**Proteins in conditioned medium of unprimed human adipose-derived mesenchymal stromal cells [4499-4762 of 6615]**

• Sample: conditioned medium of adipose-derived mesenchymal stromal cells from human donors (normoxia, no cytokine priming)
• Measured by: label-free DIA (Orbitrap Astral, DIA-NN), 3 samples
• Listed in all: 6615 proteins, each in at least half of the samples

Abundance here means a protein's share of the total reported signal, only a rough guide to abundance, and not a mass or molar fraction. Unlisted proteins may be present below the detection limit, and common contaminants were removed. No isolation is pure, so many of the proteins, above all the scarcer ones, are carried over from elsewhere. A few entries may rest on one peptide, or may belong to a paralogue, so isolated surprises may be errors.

rank,symbol,protein name,amount (ppm),found in,annotated in
4499,ARMC6,Armadillo repeat-containing protein 6,1.8,2/3,
4500,RBM22,Pre-mRNA-splicing factor RBM22,1.8,2/3,nucleus and cytoplasm
4501,SUSD5,Sushi domain-containing protein 5,1.8,3/3,membrane
4502,MICALL1,MICAL-like protein 1,1.7,3/3,recycling endosome membrane and late endosome membrane
4503,AFDN,Afadin,1.7,3/3,cell junction and adherens junction
4504,SEC11C,Signal peptidase complex catalytic subunit SEC11C,1.7,2/3,endoplasmic reticulum
4505,AGO3,Protein argonaute-3,1.7,2/3,cytoplasm and p-body
4506,DHRS1,Dehydrogenase/reductase SDR family member 1,1.7,3/3,endoplasmic reticulum
4507,GRIPAP1,GRIP1-associated protein 1,1.7,3/3,early endosome membrane and recycling endosome membrane
4508,TMT1A,Thiol S-methyltransferase TMT1A,1.7,3/3,lipid droplet and endoplasmic reticulum
4509,PNO1,RNA-binding protein PNO1,1.7,2/3,nucleus and nucleolus
4510,IPO8,Importin-8,1.7,3/3,cytoplasm and nucleus
4511,GOLGA5,Golgin subfamily A member 5,1.7,3/3,Golgi
4512,COMMD5,COMM domain-containing protein 5,1.7,3/3,cytoplasm and nucleus
4513,CENPV,Centromere protein V,1.7,2/3,chromosome and centromere
4514,PSME4,Proteasome activator complex subunit 4,1.7,3/3,cytoplasm and cytosol
4515,TAF5,Transcription initiation factor TFIID subunit 5,1.7,2/3,nucleus
4516,CORO7,Coronin-7,1.7,3/3,Golgi and cytoplasmic vesicle
4517,IRAK4,Interleukin-1 receptor-associated kinase 4,1.7,2/3,cytoplasm
4518,WDR33,pre-mRNA 3' end processing protein WDR33,1.7,2/3,nucleus
4519,ACBD6,Acyl-CoA-binding domain-containing protein 6,1.7,3/3,cytoplasm and nucleus
4520,DUS3L,tRNA-dihydrouridine(47) synthase [NAD(P)(+)]-like,1.7,2/3,
4521,ZC3HC1,Zinc finger C3HC-type protein 1,1.7,2/3,nucleus
4522,ASDURF,ASNSD1 upstream open reading frame protein,1.7,3/3,cytoplasm
4523,THOC6,THO complex subunit 6,1.7,2/3,nucleus
4524,PIK3IP1,Phosphoinositide-3-kinase-interacting protein 1,1.7,3/3,cell membrane
4525,CLTCL1,Clathrin heavy chain 2,1.7,3/3,cytoplasmic vesicle membrane and membrane
4526,NDUFB7,NADH dehydrogenase [ubiquinone] 1 beta subcomplex subunit 7,1.7,2/3,mitochondrion
4527,CNTNAP1,Contactin-associated protein 1,1.7,2/3,membrane and cell junction
4528,URGCP,Up-regulator of cell proliferation,1.7,2/3,cytoplasm and nucleus
4529,TPST2,Protein-tyrosine sulfotransferase 2,1.7,3/3,Golgi
4530,SDHD,"Succinate dehydrogenase [ubiquinone] cytochrome b small subunit, mitochondrial",1.7,2/3,mitochondrion
4531,SDHC,"Succinate dehydrogenase cytochrome b560 subunit, mitochondrial",1.7,3/3,mitochondrion
4532,THOC3,THO complex subunit 3,1.7,2/3,nucleus
4533,RINT1,RAD50-interacting protein 1,1.7,3/3,cytoplasm and endoplasmic reticulum
4534,COX20,"Cytochrome c oxidase assembly protein COX20, mitochondrial",1.7,3/3,mitochondrion
4535,ZC3H4,Zinc finger CCCH domain-containing protein 4,1.7,3/3,chromosome
4536,CD40,Tumor necrosis factor receptor superfamily member 5,1.7,3/3,cell membrane and secreted
4537,MLLT1,Protein ENL,1.7,2/3,nucleus
4538,BLOC1S5,Biogenesis of lysosome-related organelles complex 1 subunit 5,1.7,3/3,
4539,AMPD3,AMP deaminase 3,1.7,2/3,
4540,PRADC1,Protease-associated domain-containing protein 1,1.7,3/3,secreted
4541,AAR2,Protein AAR2 homolog,1.7,2/3,
4542,PDLIM3,PDZ and LIM domain protein 3,1.7,2/3,cytoplasm and myofibril
4543,CDC42EP1,Cdc42 effector protein 1,1.7,3/3,endomembrane system and cytoplasm
4544,AVL9,Late secretory pathway protein AVL9 homolog,1.7,2/3,recycling endosome and membrane
4545,TOR2A,Torsin-2A,1.7,3/3,endoplasmic reticulum
4546,PDCL,Phosducin-like protein,1.7,3/3,cell projection and cilium
4547,BOC,Brother of CDO,1.7,3/3,cell membrane
4548,LRP8,Low-density lipoprotein receptor-related protein 8,1.7,3/3,cell membrane and secreted
4549,ELAPOR2,Endosome/lysosome-associated apoptosis and autophagy regulator family member 2,1.7,3/3,cell membrane
4550,ST8SIA4,"CMP-N-acetylneuraminate-poly-alpha-2,8-sialyltransferase",1.7,3/3,Golgi and secreted
4551,TBL3,Transducin beta-like protein 3,1.6,3/3,nucleus and nucleolus
4552,CNIH4,Protein cornichon homolog 4,1.6,3/3,membrane and endoplasmic reticulum
4553,ANKRD28,Serine/threonine-protein phosphatase 6 regulatory ankyrin repeat subunit A,1.6,2/3,nucleus and nucleoplasm
4554,TPMT,Thiopurine S-methyltransferase,1.6,2/3,cytoplasm
4555,SEMA3D,Semaphorin-3D,1.6,3/3,secreted
4556,CLASP2,CLIP-associating protein 2,1.6,3/3,cytoplasm and cytoskeleton
4557,UBR1,E3 ubiquitin-protein ligase UBR1,1.6,2/3,cytoplasm and cytosol
4558,LPCAT4,Lysophospholipid acyltransferase LPCAT4,1.6,2/3,endoplasmic reticulum
4559,NBN,Nibrin,1.6,3/3,nucleus and chromosome
4560,STX18,Syntaxin-18,1.6,3/3,endoplasmic reticulum and Golgi
4561,CDKN2AIP,CDKN2A-interacting protein,1.6,3/3,nucleus and nucleoplasm
4562,PCDH9,Protocadherin-9,1.6,3/3,cell membrane
4563,YIF1B,Protein YIF1B,1.6,3/3,endoplasmic reticulum and Golgi
4564,PQBP1,Polyglutamine-binding protein 1,1.6,3/3,nucleus and cytoplasmic granule
4565,VRK2,Serine/threonine-protein kinase VRK2,1.6,3/3,cytoplasm and endoplasmic reticulum
4566,WDR55,WD repeat-containing protein 55,1.6,2/3,nucleus and nucleolus
4567,TLE3,Transducin-like enhancer protein 3,1.6,2/3,nucleus
4568,RETREG3,Reticulophagy regulator 3,1.6,3/3,endoplasmic reticulum
4569,GLYR1,Cytokine-like nuclear factor N-PAC,1.6,3/3,nucleus and chromosome
4570,TRAPPC8,Trafficking protein particle complex subunit 8,1.6,2/3,Golgi
4571,PMM1,Phosphomannomutase 1,1.6,2/3,cytoplasm
4572,DHX38,Pre-mRNA-splicing factor ATP-dependent RNA helicase PRP16,1.6,3/3,nucleus
4573,ARHGEF18,Rho guanine nucleotide exchange factor 18,1.6,2/3,cytoplasm and cytoskeleton
4574,CCZ1B/CCZ1,Vacuolar fusion protein CCZ1 homolog B,1.6,3/3,lysosome
4575,ADPRH,ADP-ribosylhydrolase ARH1,1.6,2/3,
4576,MTA1,Metastasis-associated protein MTA1,1.6,2/3,nucleus and cytoplasm
4577,GDF11,Growth/differentiation factor 11,1.6,2/3,secreted
4578,XPO4,Exportin-4,1.6,3/3,cytoplasm and nucleus
4579,IREB2,Iron-responsive element-binding protein 2,1.6,3/3,cytoplasm
4580,CHMP2B,Charged multivesicular body protein 2b,1.6,3/3,cytoplasm and cytosol
4581,DHX32,Putative pre-mRNA-splicing factor ATP-dependent RNA helicase DHX32,1.6,3/3,nucleus and mitochondrion
4582,BCL9L,B-cell CLL/lymphoma 9-like protein,1.6,3/3,nucleus
4583,VPS51,Vacuolar protein sorting-associated protein 51 homolog,1.6,3/3,Golgi and recycling endosome
4584,ARPP19,cAMP-regulated phosphoprotein 19,1.6,3/3,cytoplasm
4585,KDM3B,Lysine-specific demethylase 3B,1.6,2/3,nucleus
4586,MINK1,Misshapen-like kinase 1,1.6,2/3,cytoplasm and postsynaptic density
4587,GGA1,ADP-ribosylation factor-binding protein GGA1,1.6,2/3,Golgi and endosome membrane
4588,GMEB2,Glucocorticoid modulatory element-binding protein 2,1.6,2/3,nucleus and cytoplasm
4589,CCND1,G1/S-specific cyclin-D1,1.6,2/3,nucleus and cytoplasm
4590,RDH10,Retinol dehydrogenase 10,1.6,3/3,microsome membrane and endoplasmic reticulum
4591,SMYD3,Histone-lysine N-methyltransferase SMYD3,1.6,2/3,cytoplasm and nucleus
4592,THOC5,THO complex subunit 5,1.6,2/3,nucleus and cytoplasm
4593,NFS1,Cysteine desulfurase,1.6,2/3,mitochondrion and cytoplasm
4594,PTPRM,Receptor-type tyrosine-protein phosphatase mu,1.6,3/3,cell membrane
4595,ALDH4A1,"Delta-1-pyrroline-5-carboxylate dehydrogenase, mitochondrial",1.6,2/3,mitochondrion
4596,SMAP2,Stromal membrane-associated protein 2,1.6,2/3,cytoplasm
4597,WDR70,WD repeat-containing protein 70,1.6,2/3,
4598,STK4,Serine/threonine-protein kinase 4,1.6,3/3,cytoplasm and nucleus
4599,OGFOD3,2-oxoglutarate and iron-dependent oxygenase domain-containing protein 3,1.6,3/3,membrane
4600,SQLE,Squalene monooxygenase,1.6,3/3,microsome membrane and endoplasmic reticulum
4601,ARMCX1,Armadillo repeat-containing X-linked protein 1,1.6,3/3,mitochondrion
4602,SLITRK4,SLIT and NTRK-like protein 4,1.6,3/3,membrane and cell membrane
4603,TIMM10B,Mitochondrial import inner membrane translocase subunit Tim10 B,1.6,2/3,mitochondrion
4604,SLC38A5,Sodium-coupled neutral amino acid transporter 5,1.6,3/3,cell membrane
4605,MAPK13,Mitogen-activated protein kinase 13,1.6,3/3,
4606,ATP6V0C,V-type proton ATPase 16 kDa proteolipid subunit c,1.5,2/3,cytoplasmic vesicle and clathrin-coated vesicle membrane
4607,NECTIN3,Nectin-3,1.5,2/3,cell membrane and postsynaptic cell membrane
4608,IGFBP1,Insulin-like growth factor-binding protein 1,1.5,3/3,secreted
4609,ADAMTS13,A disintegrin and metalloproteinase with thrombospondin motifs 13,1.5,3/3,secreted
4610,TFCP2,Alpha-globin transcription factor CP2,1.5,2/3,nucleus
4611,UNC5B,Netrin receptor UNC5B,1.5,3/3,cell membrane and membrane raft
4612,SLC12A9,Solute carrier family 12 member 9,1.5,3/3,cell membrane and lysosome
4613,NHP2,H/ACA ribonucleoprotein complex subunit 2,1.5,3/3,nucleus and nucleolus
4614,PHF3,PHD finger protein 3,1.5,2/3,
4615,STRIP1,Striatin-interacting protein 1,1.5,3/3,cytoplasm
4616,MMGT1,ER membrane protein complex subunit 5,1.5,3/3,endoplasmic reticulum and Golgi
4617,PDZD11,PDZ domain-containing protein 11,1.5,2/3,secreted and cytoplasm
4618,SUPV3L1,"ATP-dependent RNA helicase SUPV3L1, mitochondrial",1.5,3/3,nucleus and mitochondrion
4619,TRIM56,E3 ubiquitin-protein ligase TRIM56,1.5,2/3,cytoplasm
4620,NADSYN1,Glutamine-dependent NAD(+) synthetase,1.5,3/3,
4621,CHST1,Carbohydrate sulfotransferase 1,1.5,2/3,Golgi
4622,HEATR5A,HEAT repeat-containing protein 5A,1.5,2/3,
4623,PHKG2,"Phosphorylase b kinase gamma catalytic chain, liver/testis isoform",1.5,3/3,
4624,MED27,Mediator of RNA polymerase II transcription subunit 27,1.5,2/3,nucleus
4625,NCOR2,Nuclear receptor corepressor 2,1.5,2/3,nucleus
4626,PTPN13,Tyrosine-protein phosphatase non-receptor type 13,1.5,3/3,cytoplasm and cytoskeleton
4627,B3GALNT1,"UDP-GalNAc:beta-1,3-N-acetylgalactosaminyltransferase 1",1.5,3/3,Golgi
4628,GPR180,Integral membrane protein GPR180,1.5,3/3,membrane
4629,HSD17B7,3-keto-steroid reductase/17-beta-hydroxysteroid dehydrogenase 7,1.5,2/3,endoplasmic reticulum
4630,YIPF4,Protein YIPF4,1.5,3/3,Golgi
4631,VPS53,Vacuolar protein sorting-associated protein 53 homolog,1.5,3/3,Golgi and endosome membrane
4632,SNX29,Sorting nexin-29,1.5,3/3,
4633,IPO13,Importin-13,1.5,3/3,cytoplasm and nucleus
4634,KLHDC4,Kelch domain-containing protein 4,1.5,3/3,
4635,YEATS4,YEATS domain-containing protein 4,1.5,2/3,nucleus
4636,ATG101,Autophagy-related protein 101,1.5,2/3,cytoplasm and preautophagosomal structure
4637,KCNAB2,Voltage-gated potassium channel subunit beta-2,1.5,3/3,cytoplasm and membrane
4638,IWS1,Protein IWS1 homolog,1.5,3/3,nucleus
4639,CACHD1,VWFA and cache domain-containing protein 1,1.5,2/3,membrane
4640,FASTKD2,"FAST kinase domain-containing protein 2, mitochondrial",1.5,2/3,mitochondrion
4641,WDR37,WD repeat-containing protein 37,1.5,3/3,cytoplasm and nucleus
4642,BTAF1,TATA-binding protein-associated factor 172,1.5,3/3,nucleus
4643,UQCC1,Ubiquinol-cytochrome c reductase complex assembly factor 1,1.5,2/3,mitochondrion and cytoplasmic vesicle
4644,CA11,Carbonic anhydrase-related protein 11,1.5,2/3,secreted
4645,AKAP8L,A-kinase anchor protein 8-like,1.5,3/3,nucleus and pml body
4646,STK25,Serine/threonine-protein kinase 25,1.5,3/3,cytoplasm and Golgi
4647,MFN2,Mitofusin-2,1.5,3/3,mitochondrion
4648,FDFT1,Squalene synthase,1.5,2/3,endoplasmic reticulum
4649,APOOL,MICOS complex subunit MIC27,1.5,3/3,mitochondrion
4650,CDC27,Cell division cycle protein 27 homolog,1.5,2/3,nucleus and cytoplasm
4651,RASA2,Ras GTPase-activating protein 2,1.5,3/3,cytoplasm and perinuclear region
4652,MAPK12,Mitogen-activated protein kinase 12,1.5,2/3,cytoplasm and nucleus
4653,DYNC2H1,Cytoplasmic dynein 2 heavy chain 1,1.5,3/3,cytoplasm and cytoskeleton
4654,FAM136A,Protein FAM136A,1.5,2/3,
4655,RNF20,E3 ubiquitin-protein ligase BRE1A,1.4,3/3,nucleus
4656,HSD3B7,3 beta-hydroxysteroid dehydrogenase type 7,1.4,2/3,endoplasmic reticulum
4657,PRXL2B,Prostamide/prostaglandin F synthase,1.4,2/3,cytoplasm and cytosol
4658,SPPL2B,Signal peptide peptidase-like 2B,1.4,2/3,cell membrane and Golgi
4659,GEMIN8,Gem-associated protein 8,1.4,2/3,nucleus and gem
4660,NDUFB6,NADH dehydrogenase [ubiquinone] 1 beta subcomplex subunit 6,1.4,2/3,mitochondrion
4661,WDR75,WD repeat-containing protein 75,1.4,3/3,nucleus and nucleolus
4662,CHAMP1,Chromosome alignment-maintaining phosphoprotein 1,1.4,3/3,nucleus and chromosome
4663,ABI2,Abl interactor 2,1.4,2/3,cytoplasm and nucleus
4664,SUPT4H1,Transcription elongation factor SPT4,1.4,2/3,nucleus
4665,FBXO4,F-box only protein 4,1.4,2/3,cytoplasm
4666,TPPP3,Tubulin polymerization-promoting protein family member 3,1.4,2/3,cytoplasm and cytoskeleton
4667,NDUFAF3,NADH dehydrogenase [ubiquinone] 1 alpha subcomplex assembly factor 3,1.4,2/3,nucleus and mitochondrion
4668,LPCAT2,Lysophosphatidylcholine acyltransferase 2,1.4,3/3,endoplasmic reticulum and Golgi
4669,MX2,Interferon-induced GTP-binding protein Mx2,1.4,3/3,cytoplasm and nucleus
4670,PTPN14,Tyrosine-protein phosphatase non-receptor type 14,1.4,3/3,cytoplasm and cytoskeleton
4671,MRPS2,Small ribosomal subunit protein uS2m,1.4,3/3,mitochondrion
4672,HDAC1,Histone deacetylase 1,1.4,2/3,nucleus
4673,NDUFA7,NADH dehydrogenase [ubiquinone] 1 alpha subcomplex subunit 7,1.4,3/3,mitochondrion
4674,TMEM50A,Transmembrane protein 50A,1.4,3/3,membrane
4675,SART1,U4/U6.U5 tri-snRNP-associated protein 1,1.4,3/3,nucleus
4676,ATG12,Ubiquitin-like protein ATG12,1.4,2/3,cytoplasm and preautophagosomal structure membrane
4677,PCDHGA11,Protocadherin gamma-A11,1.4,3/3,cell membrane
4678,CCNDBP1,Cyclin-D1-binding protein 1,1.4,3/3,cytoplasm and nucleus
4679,BUD31,Protein BUD31 homolog,1.4,2/3,nucleus
4680,RPF1,Ribosome production factor 1,1.4,3/3,nucleus and nucleolus
4681,SCAF4,SR-related and CTD-associated factor 4,1.4,3/3,nucleus
4682,NDUFA1,NADH dehydrogenase [ubiquinone] 1 alpha subcomplex subunit 1,1.4,2/3,mitochondrion
4683,POLR2I,DNA-directed RNA polymerase II subunit RPB9,1.4,2/3,nucleus and nucleolus
4684,GMIP,GEM-interacting protein,1.4,2/3,
4685,CDC123,Translation initiation factor eIF2 assembly protein,1.4,3/3,cytoplasm
4686,ZNF622,Cytoplasmic 60S subunit biogenesis factor ZNF622,1.4,2/3,cytoplasm and nucleus
4687,PRKD2,Serine/threonine-protein kinase D2,1.4,3/3,cytoplasm and cell membrane
4688,RMND1,Required for meiotic nuclear division protein 1 homolog,1.4,2/3,mitochondrion
4689,GMDS,"GDP-mannose 4,6 dehydratase",1.4,3/3,
4690,MCCC1,"Methylcrotonoyl-CoA carboxylase subunit alpha, mitochondrial",1.4,3/3,mitochondrion
4691,DAP3,Small ribosomal subunit protein mS29,1.4,3/3,mitochondrion
4692,EEFSEC,Selenocysteine-specific elongation factor,1.4,3/3,cytoplasm and nucleus
4693,HYCC1,Hyccin,1.4,3/3,cytoplasm and cytosol
4694,USP25,Ubiquitin carboxyl-terminal hydrolase 25,1.4,2/3,cytoplasm and nucleus
4695,CTSH,Pro-cathepsin H,1.4,3/3,lysosome
4696,KANK1,KN motif and ankyrin repeat domain-containing protein 1,1.4,3/3,cytoplasm and cell cortex
4697,RTF2,Replication termination factor 2,1.4,3/3,chromosome
4698,TMEM200A,Transmembrane protein 200A,1.4,2/3,membrane
4699,GLMP,Glycosylated lysosomal membrane protein,1.4,3/3,lysosome
4700,GSTA4,Glutathione S-transferase A4,1.4,2/3,cytoplasm
4701,ATPAF1,ATP synthase mitochondrial F1 complex assembly factor 1,1.4,2/3,mitochondrion
4702,ZC3H13,Zinc finger CCCH domain-containing protein 13,1.4,2/3,nucleus and nucleoplasm
4703,MRPS6,Small ribosomal subunit protein bS6m,1.4,3/3,mitochondrion
4704,NEDD4L,E3 ubiquitin-protein ligase NEDD4-like,1.4,3/3,cytoplasm and Golgi
4705,AKAP1,"A-kinase anchor protein 1, mitochondrial",1.4,2/3,mitochondrion
4706,AMH,Muellerian-inhibiting factor,1.4,2/3,secreted
4707,RFLNB,Refilin-B,1.4,3/3,cytoplasm and cytoskeleton
4708,NOTCH3,Neurogenic locus notch homolog protein 3,1.4,3/3,cell membrane and nucleus
4709,MECP2,Methyl-CpG-binding protein 2,1.4,3/3,nucleus
4710,INTS5,Integrator complex subunit 5,1.4,2/3,nucleus and cytoplasm
4711,RNF7,RING-box protein 2,1.4,2/3,cytoplasm and nucleus
4712,STX5,Syntaxin-5,1.4,3/3,endoplasmic reticulum and Golgi
4713,EMC3,ER membrane protein complex subunit 3,1.4,3/3,endoplasmic reticulum
4714,PCDH12,Protocadherin-12,1.4,3/3,cell membrane and cell junction
4715,PACSIN3,Protein kinase C and casein kinase substrate in neurons protein 3,1.4,2/3,cytoplasm and cell membrane
4716,ISCU,Iron-sulfur cluster assembly enzyme ISCU,1.4,2/3,mitochondrion and cytoplasm
4717,FRMD8,FERM domain-containing protein 8,1.4,3/3,cytoplasm and cytosol
4718,INTS6,Integrator complex subunit 6,1.4,2/3,nucleus and chromosome
4719,FGL1,Fibrinogen-like protein 1,1.4,3/3,secreted
4720,SMPD4,Sphingomyelin phosphodiesterase 4,1.4,3/3,endoplasmic reticulum and Golgi
4721,CIT,Citron Rho-interacting kinase,1.4,2/3,cytoplasm
4722,UBAP1,Ubiquitin-associated protein 1,1.4,2/3,cytoplasm and cytosol
4723,RBM15,RNA-binding protein 15,1.4,3/3,nucleus and nucleoplasm
4724,DIPK2A,Divergent protein kinase domain 2A,1.3,2/3,cytoplasmic vesicle and copi-coated vesicle
4725,MRGBP,MRG/MORF4L-binding protein,1.3,2/3,nucleus
4726,ANAPC4,Anaphase-promoting complex subunit 4,1.3,3/3,nucleus
4727,YTHDC2,3'-5' RNA helicase YTHDC2,1.3,3/3,cytoplasm and perinuclear region
4728,RBMS1,"RNA-binding motif, single-stranded-interacting protein 1",1.3,3/3,nucleus
4729,BRAT1,Integrator complex assembly factor BRAT1,1.3,2/3,nucleus and cytoplasm
4730,STX16,Syntaxin-16,1.3,3/3,Golgi and cytoplasm
4731,CDC16,Cell division cycle protein 16 homolog,1.3,3/3,cytoplasm and cytoskeleton
4732,PEX3,Peroxisomal biogenesis factor 3,1.3,3/3,peroxisome
4733,ARHGEF12,Rho guanine nucleotide exchange factor 12,1.3,2/3,cytoplasm and membrane
4734,EIF4E2,Eukaryotic translation initiation factor 4E type 2,1.3,2/3,cytoplasm and p-body
4735,RABEPK,Rab9 effector protein with kelch motifs,1.3,3/3,cytoplasm and endosome membrane
4736,BCAP29,B-cell receptor-associated protein 29,1.3,3/3,endoplasmic reticulum
4737,EFNB2,Ephrin-B2,1.3,2/3,cell membrane and cell junction
4738,SPG21,Maspardin,1.3,2/3,cytoplasm and cytosol
4739,LAS1L,Ribosomal biogenesis protein LAS1L,1.3,3/3,nucleus and nucleolus
4740,MED15,Mediator of RNA polymerase II transcription subunit 15,1.3,3/3,cytoplasm and nucleus
4741,GLIPR1,Glioma pathogenesis-related protein 1,1.3,2/3,membrane
4742,AATF,Protein AATF,1.3,2/3,nucleus and nucleolus
4743,CDC26,Anaphase-promoting complex subunit CDC26,1.3,3/3,nucleus
4744,ADAMTSL4,ADAMTS-like protein 4,1.3,3/3,secreted and extracellular space
4745,TBC1D17,TBC1 domain family member 17,1.3,3/3,cytoplasmic vesicle and autophagosome
4746,CLGN,Calmegin,1.3,2/3,endoplasmic reticulum
4747,EP300,Histone acetyltransferase p300,1.3,2/3,cytoplasm and nucleus
4748,GAL3ST4,Galactose-3-O-sulfotransferase 4,1.3,2/3,Golgi
4749,CEPT1,Choline/ethanolaminephosphotransferase 1,1.3,2/3,endoplasmic reticulum and nucleus
4750,TTC39B,Tetratricopeptide repeat protein 39B,1.3,2/3,
4751,RPP14,Ribonuclease P protein subunit p14,1.3,3/3,nucleus and nucleolus
4752,FADS1,Acyl-CoA (8-3)-desaturase,1.3,3/3,endoplasmic reticulum and mitochondrion
4753,MPC2,Mitochondrial pyruvate carrier 2,1.3,2/3,mitochondrion
4754,MIA2,Melanoma inhibitory activity protein 2,1.3,3/3,endoplasmic reticulum
4755,KGD4,Alpha-ketoglutarate dehydrogenase component 4,1.3,2/3,mitochondrion
4756,FBXO9,F-box only protein 9,1.3,3/3,cytoplasm
4757,MPDZ,Multiple PDZ domain protein,1.3,3/3,cell membrane and apical cell membrane
4758,LTN1,E3 ubiquitin-protein ligase listerin,1.3,2/3,cytoplasm and cytosol
4759,KNTC1,Kinetochore-associated protein 1,1.3,2/3,cytoplasm and nucleus
4760,RBM34,RNA-binding protein 34,1.3,3/3,nucleus and nucleolus
4761,EPHB3,Ephrin type-B receptor 3,1.3,3/3,cell membrane and cell projection
4762,NSMAF,Protein FAN,1.3,3/3,